Receptor-type tyrosine-protein phosphatase zeta (PTPRZ1), Macaca mulatta

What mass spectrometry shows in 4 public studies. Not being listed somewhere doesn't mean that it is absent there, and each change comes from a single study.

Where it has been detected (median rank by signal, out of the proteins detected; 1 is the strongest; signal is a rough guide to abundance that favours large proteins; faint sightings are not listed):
cerebrospinal fluid [rank 140 of 750 (1 study)]
dorsolateral prefrontal cortex [rank 330 of 1100 (1 study)]
entorhinal cortex [rank 400 of 1300 (1 study)]
primary visual cortex [rank 450 of 1200 (1 study)]
uterus [rank 2100 of 4800 (1 study)]
thymus [rank 3300 of 6800 (1 study)]

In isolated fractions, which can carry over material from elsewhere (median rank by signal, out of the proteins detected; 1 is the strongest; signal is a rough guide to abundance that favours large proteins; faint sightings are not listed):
prefrontal cortex, heat-stable fraction [rank 130 of 1200 (1 study)]